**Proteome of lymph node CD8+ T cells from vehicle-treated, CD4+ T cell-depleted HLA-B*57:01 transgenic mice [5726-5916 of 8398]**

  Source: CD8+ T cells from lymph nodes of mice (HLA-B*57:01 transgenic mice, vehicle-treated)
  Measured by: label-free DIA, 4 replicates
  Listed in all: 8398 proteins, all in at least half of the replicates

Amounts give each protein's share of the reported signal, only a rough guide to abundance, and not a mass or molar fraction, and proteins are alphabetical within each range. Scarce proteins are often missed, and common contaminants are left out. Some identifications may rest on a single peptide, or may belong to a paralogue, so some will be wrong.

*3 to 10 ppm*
{"symbol": "Aars2", "accession": "Q14CH7", "protein": "Alanine--tRNA ligase, mitochondrial"}
{"symbol": "Abtb2", "accession": "Q7TQI7", "protein": "Ankyrin repeat and BTB/POZ domain-containing protein 2"}
{"symbol": "Acbd5", "accession": "Q5XG73", "protein": "Acyl-CoA-binding domain-containing protein 5"}
{"symbol": "Acbd6", "accession": "Q9D061", "protein": "Acyl-CoA-binding domain-containing protein 6"}
{"symbol": "Actn2", "accession": "Q9JI91", "protein": "Alpha-actinin-2"}
{"symbol": "Afg2b", "accession": "A0A7N9VSG0", "protein": "ATPase family gene 2 protein homolog B"}
{"symbol": "Ammecr1l", "accession": "Q8JZZ6", "protein": "AMMECR1-like protein"}
{"symbol": "Asb6", "accession": "Q91ZU1", "protein": "Ankyrin repeat and SOCS box protein 6"}
{"symbol": "Ash1l", "accession": "Q99MY8", "protein": "Histone-lysine N-methyltransferase ASH1L"}
{"symbol": "Atf7", "accession": "Q8R0S1", "protein": "Cyclic AMP-dependent transcription factor ATF-7"}
{"symbol": "Atn1", "accession": "O35126", "protein": "Atrophin-1"}
{"symbol": "Atraid", "accession": "Q6PGD0", "protein": "All-trans retinoic acid-induced differentiation factor"}
{"symbol": "Azi2", "accession": "Q9QYP6", "protein": "5-azacytidine-induced protein 2"}
{"symbol": "Bahd1", "accession": "Q497V6", "protein": "Bromo adjacent homology domain-containing 1 protein"}
{"symbol": "Bcl2l1", "accession": "Q64373", "protein": "Bcl-2-like protein 1"}
{"symbol": "Bcr", "accession": "Q6PAJ1", "protein": "Breakpoint cluster region protein"}
{"symbol": "Bmal1", "accession": "Q9WTL8", "protein": "Basic helix-loop-helix ARNT-like protein 1"}
{"symbol": "C2cd2l", "accession": "Q80X80", "protein": "Phospholipid transfer protein C2CD2L"}
{"symbol": "Cables2", "accession": "Q8K3M5", "protein": "CDK5 and ABL1 enzyme substrate 2"}
{"symbol": "Ccdc15", "accession": "Q8C9M2", "protein": "Coiled-coil domain-containing protein 15"}
{"symbol": "Cd200", "accession": "O54901", "protein": "OX-2 membrane glycoprotein"}
{"symbol": "Cd9", "accession": "P40240", "protein": "CD9 antigen"}
{"symbol": "Cdc37l1", "accession": "Q9CZP7", "protein": "Hsp90 co-chaperone Cdc37-like 1"}
{"symbol": "Cdca5", "accession": "Q9CPY3", "protein": "Sororin"}
{"symbol": "Cdk5rap2", "accession": "Q8K389", "protein": "CDK5 regulatory subunit-associated protein 2"}
{"symbol": "Cdyl", "accession": "Q9WTK2", "protein": "Chromodomain Y-like protein"}
{"symbol": "Cenpq", "accession": "Q9CPQ5", "protein": "Centromere protein Q"}
{"symbol": "Cep164", "accession": "Q5DU05", "protein": "Centrosomal protein of 164 kDa"}
{"symbol": "Cep44", "accession": "Q5HZK1", "protein": "Centrosomal protein of 44 kDa"}
{"symbol": "Cep68", "accession": "Q8C0D9", "protein": "Centrosomal protein of 68 kDa"}
{"symbol": "Ces1c", "accession": "P23953", "protein": "Carboxylesterase 1C"}
{"symbol": "Chaf1b", "accession": "Q9D0N7", "protein": "Chromatin assembly factor 1 subunit B"}
{"symbol": "Chchd7", "accession": "Q8K2Q5", "protein": "Coiled-coil-helix-coiled-coil-helix domain-containing protein 7"}
{"symbol": "Clcn4", "accession": "Q61418", "protein": "H(+)/Cl(-) exchange transporter 4"}
{"symbol": "Cnot11", "accession": "Q9CWN7", "protein": "CCR4-NOT transcription complex subunit 11"}
{"symbol": "Coq4", "accession": "Q8BGB8", "protein": "Ubiquinone biosynthesis protein COQ4 homolog, mitochondrial"}
{"symbol": "Cracr2a", "accession": "Q3UP38", "protein": "EF-hand calcium-binding domain-containing protein 4B"}
{"symbol": "Cybb", "accession": "Q61093", "protein": "NADPH oxidase 2"}
{"symbol": "Cyp4v2", "accession": "Q9DBW0", "protein": "Cytochrome P450 4V2"}
{"symbol": "Dennd6a", "accession": "Q8BH65", "protein": "Protein DENND6A"}
{"symbol": "Depdc5", "accession": "P61460", "protein": "GATOR1 complex protein DEPDC5"}
{"symbol": "Dip2b", "accession": "Q3UH60", "protein": "Disco-interacting protein 2 homolog B"}
{"symbol": "Dnaaf2", "accession": "Q8BPI1", "protein": "Protein kintoun"}
{"symbol": "Donson", "accession": "Q9QXP4", "protein": "Protein downstream neighbor of Son"}
{"symbol": "DSCC1", "accession": "Q14AI0", "protein": "Sister chromatid cohesion protein DCC1"}
{"symbol": "Ear2", "accession": "P97425", "protein": "Eosinophil cationic protein 2"}
{"symbol": "Epm2aip1", "accession": "Q8VEH5", "protein": "EPM2A-interacting protein 1"}
{"symbol": "Ercc5", "accession": "P35689", "protein": "DNA excision repair protein ERCC-5"}
{"symbol": "Etnk1", "accession": "Q9D4V0", "protein": "Ethanolamine kinase 1"}
{"symbol": "Fchsd2", "accession": "Q3USJ8", "protein": "F-BAR and double SH3 domains protein 2"}
{"symbol": "Fgb", "accession": "Q8K0E8", "protein": "Fibrinogen beta chain"}
{"symbol": "Flywch1", "accession": "Q8CI03", "protein": "FLYWCH-type zinc finger-containing protein 1"}
{"symbol": "Foxj2", "accession": "Q9ES18", "protein": "Forkhead box protein J2"}
{"symbol": "Fzr1", "accession": "Q9R1K5", "protein": "Fizzy-related protein homolog"}
{"symbol": "Galnt6", "accession": "Q8C7U7", "protein": "Polypeptide N-acetylgalactosaminyltransferase 6"}
{"symbol": "Ggcx", "accession": "Q9QYC7", "protein": "Vitamin K-dependent gamma-carboxylase"}
{"symbol": "Gorasp1", "accession": "Q91X51", "protein": "Golgi reassembly-stacking protein 1"}
{"symbol": "Gpr18", "accession": "Q8K1Z6", "protein": "N-arachidonyl glycine receptor"}
{"symbol": "Gtpbp10", "accession": "Q8K013", "protein": "GTP-binding protein 10"}
{"symbol": "Gzf1", "accession": "Q4VBD9", "protein": "GDNF-inducible zinc finger protein 1"}
{"symbol": "H2-Q10", "accession": "P01898", "protein": "H-2 class I histocompatibility antigen, Q10 alpha chain"}
{"symbol": "Haus1", "accession": "Q8BHX1", "protein": "HAUS augmin-like complex subunit 1"}
{"symbol": "Hax1", "accession": "O35387", "protein": "HCLS1-associated protein X-1"}
{"symbol": "Heatr5a", "accession": "Q5PRF0", "protein": "HEAT repeat-containing protein 5A"}
{"symbol": "Hps6", "accession": "Q8BLY7", "protein": "BLOC-2 complex member HPS6"}
{"symbol": "Ifit2", "accession": "Q64112", "protein": "Interferon-induced protein with tetratricopeptide repeats 2"}
{"symbol": "Il6st", "accession": "Q00560", "protein": "Interleukin-6 receptor subunit beta"}
{"symbol": "Ino80d", "accession": "Q66JY2", "protein": "INO80 complex subunit D"}
{"symbol": "Itga1", "accession": "Q3V3R4", "protein": "Integrin alpha-1"}
{"symbol": "Itgax", "accession": "Q9QXH4", "protein": "Integrin alpha-X"}
{"symbol": "Itpripl1", "accession": "A2ASA8", "protein": "Inositol 1,4,5-trisphosphate receptor-interacting protein-like 1"}
{"symbol": "Katna1", "accession": "Q9WV86", "protein": "Katanin p60 ATPase-containing subunit A1"}
{"symbol": "Kcna3", "accession": "P16390", "protein": "Potassium voltage-gated channel subfamily A member 3"}
{"symbol": "Kcnn4", "accession": "O89109", "protein": "Intermediate conductance calcium-activated potassium channel protein 4"}
{"symbol": "Kif15", "accession": "Q6P9L6", "protein": "Kinesin-like protein KIF15"}
{"symbol": "Klf16", "accession": "P58334", "protein": "Krueppel-like factor 16"}
{"symbol": "L2hgdh", "accession": "Q91YP0", "protein": "L-2-hydroxyglutarate dehydrogenase, mitochondrial"}
{"symbol": "Lipe", "accession": "P54310", "protein": "Hormone-sensitive lipase"}
{"symbol": "Litaf", "accession": "Q9JLJ0", "protein": "Lipopolysaccharide-induced tumor necrosis factor-alpha factor homolog"}
{"symbol": "Lrrc14", "accession": "Q8VC16", "protein": "Leucine-rich repeat-containing protein 14"}
{"symbol": "Ltb", "accession": "P41155", "protein": "Lymphotoxin-beta"}
{"symbol": "Maff", "accession": "O54791", "protein": "Transcription factor MafF"}
{"symbol": "Maoa", "accession": "Q64133", "protein": "Amine oxidase [flavin-containing] A"}
{"symbol": "Map2k3", "accession": "O09110", "protein": "Dual specificity mitogen-activated protein kinase kinase 3"}
{"symbol": "Matk", "accession": "P41242", "protein": "Megakaryocyte-associated tyrosine-protein kinase"}
{"symbol": "Mctp2", "accession": "Q5RJH2", "protein": "Multiple C2 and transmembrane domain-containing protein 2"}
{"symbol": "Med29", "accession": "Q9DB91", "protein": "Mediator of RNA polymerase II transcription subunit 29"}
{"symbol": "Micu1", "accession": "Q8VCX5", "protein": "Calcium uptake protein 1, mitochondrial"}
{"symbol": "Mpp7", "accession": "Q8BVD5", "protein": "MAGUK p55 subfamily member 7"}
{"symbol": "Mrps33", "accession": "Q9D2R8", "protein": "Small ribosomal subunit protein mS33"}
{"symbol": "Msmo1", "accession": "Q9CRA4", "protein": "Methylsterol monooxygenase 1"}
{"symbol": "Mterf1b/Mterf1a", "accession": "B9EJ57", "protein": "Transcription termination factor 1b, mitochondrial"}
{"symbol": "Mug1", "accession": "P28665", "protein": "Murinoglobulin-1"}
{"symbol": "Mutyh", "accession": "Q99P21", "protein": "Adenine DNA glycosylase"}
{"symbol": "Mvk", "accession": "Q9R008", "protein": "Mevalonate kinase"}
{"symbol": "Myh11", "accession": "O08638", "protein": "Myosin-11"}
{"symbol": "Nck2", "accession": "O55033", "protein": "Cytoplasmic protein NCK2"}
{"symbol": "Ndfip1", "accession": "Q8R0W6", "protein": "NEDD4 family-interacting protein 1"}
{"symbol": "Ndufb1", "accession": "P0DN34", "protein": "NADH dehydrogenase [ubiquinone] 1 beta subcomplex subunit 1"}
{"symbol": "Nek1", "accession": "P51954", "protein": "Serine/threonine-protein kinase Nek1"}
{"symbol": "Ngp", "accession": "O08692", "protein": "Neutrophilic granule protein"}
{"symbol": "Npat", "accession": "Q8BMA5", "protein": "Protein NPAT"}
{"symbol": "Nr1h2", "accession": "Q60644", "protein": "Oxysterols receptor LXR-beta"}
{"symbol": "Nudt13", "accession": "Q8JZU0", "protein": "NAD(P)H pyrophosphatase NUDT13, mitochondrial"}
{"symbol": "Osbpl2", "accession": "Q8BX94", "protein": "Oxysterol-binding protein-related protein 2"}
{"symbol": "P33monox", "accession": "Q9DBN4", "protein": "Putative monooxygenase p33MONOX"}
{"symbol": "Pakap", "accession": "O54931", "protein": "PALM2-AKAP2 fusion protein"}
{"symbol": "Paxip1", "accession": "Q6NZQ4", "protein": "PAX-interacting protein 1"}
{"symbol": "Pbxip1", "accession": "Q3TVI8", "protein": "Pre-B-cell leukemia transcription factor-interacting protein 1"}
{"symbol": "Pclaf", "accession": "Q9CQX4", "protein": "PCNA-associated factor"}
{"symbol": "Pdcd2l", "accession": "Q8C5N5", "protein": "Programmed cell death protein 2-like"}
{"symbol": "Pdcl", "accession": "Q9DBX2", "protein": "Phosducin-like protein"}
{"symbol": "Pecr", "accession": "Q99MZ7", "protein": "Peroxisomal trans-2-enoyl-CoA reductase"}
{"symbol": "Pfn2", "accession": "Q9JJV2", "protein": "Profilin-2"}
{"symbol": "Pgap2", "accession": "Q3TQR0", "protein": "Acyltransferase PGAP2"}
{"symbol": "Pgk2", "accession": "P09041", "protein": "Phosphoglycerate kinase 2"}
{"symbol": "Pgs1", "accession": "Q8BHF7", "protein": "CDP-diacylglycerol--glycerol-3-phosphate 3-phosphatidyltransferase, mitochondrial"}
{"symbol": "Plekhm1", "accession": "Q7TSI1", "protein": "Pleckstrin homology domain-containing family M member 1"}
{"symbol": "Plod3", "accession": "Q9R0E1", "protein": "Multifunctional procollagen lysine hydroxylase and glycosyltransferase LH3"}
{"symbol": "Pot1", "accession": "Q91WC1", "protein": "Protection of telomeres protein 1"}
{"symbol": "Ppfibp1", "accession": "Q8C8U0", "protein": "Liprin-beta-1"}
{"symbol": "Prkci", "accession": "Q62074", "protein": "Protein kinase C iota type"}
{"symbol": "Prmt6", "accession": "Q6NZB1", "protein": "Protein arginine N-methyltransferase 6"}
{"symbol": "Prr3", "accession": "Q811B5", "protein": "Proline-rich protein 3"}
{"symbol": "Ptrh1", "accession": "Q8BW00", "protein": "Probable peptidyl-tRNA hydrolase"}
{"symbol": "Pts", "accession": "Q9R1Z7", "protein": "6-pyruvoyl tetrahydrobiopterin synthase"}
{"symbol": "Pttg1ip", "accession": "Q8R143", "protein": "Pituitary tumor-transforming gene 1 protein-interacting protein"}
{"symbol": "Pygl", "accession": "Q9ET01", "protein": "Glycogen phosphorylase, liver form"}
{"symbol": "Qpctl", "accession": "Q8BH73", "protein": "Glutaminyl-peptide cyclotransferase-like protein"}
{"symbol": "Rab23", "accession": "P35288", "protein": "Ras-related protein Rab-23"}
{"symbol": "Rassf1", "accession": "Q99MK9", "protein": "Ras association domain-containing protein 1"}
{"symbol": "Rbm15b", "accession": "Q6PHZ5", "protein": "Putative RNA-binding protein 15B"}
{"symbol": "Rchy1", "accession": "Q9CR50", "protein": "RING finger and CHY zinc finger domain-containing protein 1"}
{"symbol": "Resf1", "accession": "Q5DTW7", "protein": "Retroelement silencing factor 1"}
{"symbol": "Rest", "accession": "Q8VIG1", "protein": "RE1-silencing transcription factor"}
{"symbol": "Rgl2", "accession": "Q61193", "protein": "Ral guanine nucleotide dissociation stimulator-like 2"}
{"symbol": "Rnf123", "accession": "Q5XPI3", "protein": "E3 ubiquitin-protein ligase RNF123"}
{"symbol": "Rpl39", "accession": "P62892", "protein": "Large ribosomal subunit protein eL39"}
{"symbol": "Rsad2", "accession": "Q8CBB9", "protein": "S-adenosylmethionine-dependent nucleotide dehydratase RSAD2"}
{"symbol": "Samsn1", "accession": "P57725", "protein": "SAM domain-containing protein SAMSN-1"}
{"symbol": "Sccpdh", "accession": "Q8R127", "protein": "Saccharopine dehydrogenase-like oxidoreductase"}
{"symbol": "Scd1", "accession": "P13516", "protein": "Acyl-CoA desaturase 1"}
{"symbol": "Scn2b", "accession": "Q56A07", "protein": "Sodium channel regulatory subunit beta-2"}
{"symbol": "Sdf4", "accession": "Q61112", "protein": "45 kDa calcium-binding protein"}
{"symbol": "Secisbp2l", "accession": "Q6A098", "protein": "Selenocysteine insertion sequence-binding protein 2-like"}
{"symbol": "Sil1", "accession": "Q9EPK6", "protein": "Nucleotide exchange factor SIL1"}
{"symbol": "Slc25a45", "accession": "Q8CFJ7", "protein": "Solute carrier family 25 member 45"}
{"symbol": "Slc35a2", "accession": "Q9R0M8", "protein": "UDP-galactose translocator"}
{"symbol": "Slc9a6", "accession": "A1L3P4", "protein": "Sodium/hydrogen exchanger 6"}
{"symbol": "Slfn2", "accession": "Q9Z0I6", "protein": "Schlafen family member 2"}
{"symbol": "Smim19", "accession": "Q80ZU4", "protein": "Small integral membrane protein 19"}
{"symbol": "Snx30", "accession": "Q8CE50", "protein": "Sorting nexin-30"}
{"symbol": "Spindoc", "accession": "Q05AH6", "protein": "Spindlin interactor and repressor of chromatin-binding protein"}
{"symbol": "Spns1", "accession": "Q8R0G7", "protein": "Protein spinster homolog 1"}
{"symbol": "Stard7", "accession": "Q8R1R3", "protein": "StAR-related lipid transfer protein 7, mitochondrial"}
{"symbol": "Stk3", "accession": "Q9JI10", "protein": "Serine/threonine-protein kinase 3"}
{"symbol": "Strada", "accession": "Q3UUJ4", "protein": "STE20-related kinase adapter protein alpha"}
{"symbol": "Susd2", "accession": "Q9DBX3", "protein": "Sushi domain-containing protein 2"}
{"symbol": "Synj2", "accession": "Q9D2G5", "protein": "Synaptojanin-2"}
{"symbol": "Sytl2", "accession": "Q99N50", "protein": "Synaptotagmin-like protein 2"}
{"symbol": "Tab2", "accession": "Q99K90", "protein": "TGF-beta-activated kinase 1 and MAP3K7-binding protein 2"}
{"symbol": "Tada3", "accession": "Q8R0L9", "protein": "Transcriptional adapter 3"}
{"symbol": "Tars3", "accession": "Q8BLY2", "protein": "Threonine--tRNA ligase 2, cytoplasmic"}
{"symbol": "Thap1", "accession": "Q8CHW1", "protein": "THAP domain-containing protein 1"}
{"symbol": "Tinf2", "accession": "Q9QXG9", "protein": "TERF1-interacting nuclear factor 2"}
{"symbol": "Tmc8", "accession": "Q7TN58", "protein": "Transmembrane channel-like protein 8"}
{"symbol": "Tmed1", "accession": "Q3V009", "protein": "Transmembrane emp24 domain-containing protein 1"}
{"symbol": "Tnfaip3", "accession": "Q60769", "protein": "Tumor necrosis factor alpha-induced protein 3"}
{"symbol": "Tnfrsf26", "accession": "P83626", "protein": "Tumor necrosis factor receptor superfamily member 26"}
{"symbol": "Tollip", "accession": "Q9QZ06", "protein": "Toll-interacting protein"}
{"symbol": "Tpcn1", "accession": "Q9EQJ0", "protein": "Two pore calcium channel protein 1"}
{"symbol": "Ube3b", "accession": "Q9ES34", "protein": "Ubiquitin-protein ligase E3B"}
{"symbol": "Unc93b1", "accession": "Q8VCW4", "protein": "Protein unc-93 homolog B1"}
{"symbol": "Uqcr11", "accession": "Q9CPX8", "protein": "Cytochrome b-c1 complex subunit 10"}
{"symbol": "Urgcp", "accession": "Q5NCI0", "protein": "Up-regulator of cell proliferation"}
{"symbol": "Vgll4", "accession": "Q80V24", "protein": "Transcription cofactor vestigial-like protein 4"}
{"symbol": "Vps26c", "accession": "O35075", "protein": "Vacuolar protein sorting-associated protein 26C"}
{"symbol": "Vps37a", "accession": "Q8CHS8", "protein": "Vacuolar protein sorting-associated protein 37A"}
{"symbol": "Wdr20", "accession": "Q9D5R2", "protein": "WD repeat-containing protein 20"}
{"symbol": "Wdr41", "accession": "Q3UDP0", "protein": "WD repeat-containing protein 41"}
{"symbol": "Wdr45b", "accession": "Q9CR39", "protein": "WD repeat domain phosphoinositide-interacting protein 3"}
{"symbol": "Wdr7", "accession": "Q920I9", "protein": "WD repeat-containing protein 7"}
{"symbol": "Ythdf3", "accession": "Q8BYK6", "protein": "YTH domain-containing family protein 3"}
{"symbol": "Zc3h12a", "accession": "Q5D1E7", "protein": "Endoribonuclease ZC3H12A"}
{"symbol": "Zdhhc8", "accession": "Q5Y5T5", "protein": "Palmitoyltransferase ZDHHC8"}
{"symbol": "Znf131", "accession": "Q8K3J5", "protein": "Zinc finger protein 131"}
{"symbol": "Znf263", "accession": "Q8CF60", "protein": "Zinc finger protein 263"}
{"symbol": "Znf32", "accession": "Q80V23", "protein": "Zinc finger protein 32"}
{"symbol": "Znf346", "accession": "Q9R0B7", "protein": "Zinc finger protein 346"}
{"symbol": "Znf787", "accession": "Q8BIF9", "protein": "Zinc finger protein 787"}
{"symbol": "Zscan26", "accession": "Q5RJ54", "protein": "Zinc finger and SCAN domain-containing protein 26"}